CCB2, Protein COFACTOR ASSEMBLY OF COMPLEX C SUBUNIT B CCB2, chloroplastic in Arabidopsis thaliana [Q9FJ81]

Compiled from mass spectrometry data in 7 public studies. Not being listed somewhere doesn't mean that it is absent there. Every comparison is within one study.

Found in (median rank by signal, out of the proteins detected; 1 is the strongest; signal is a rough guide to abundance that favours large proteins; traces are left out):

  shoot; no. 2000 of 5200 (2 studies, 1900 to 2200)
  seedling; no. 2500 of 5000 (2 studies)
  rosette; no. 3200 of 4600 (2 studies, 2500 to 3800)
  whole plant; no. 5500 of 10000 (1 study)

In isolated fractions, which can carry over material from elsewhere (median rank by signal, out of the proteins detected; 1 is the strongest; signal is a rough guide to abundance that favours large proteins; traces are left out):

  shoot, thylakoids; no. 540 of 2600 (1 study)